# GCP2 – Glycoprotease 2, Oryza sativa

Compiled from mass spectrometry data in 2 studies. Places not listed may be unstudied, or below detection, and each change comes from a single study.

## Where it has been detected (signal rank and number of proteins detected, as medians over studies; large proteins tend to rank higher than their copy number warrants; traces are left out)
* leaf; #3500 of 7000 (2 studies, 3300 to 3600)
* seed; #4000 of 6000 (1 study)

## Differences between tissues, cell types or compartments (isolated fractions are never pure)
* Oryza sativa; seed vs leaf: 1.6-fold lower (n=3)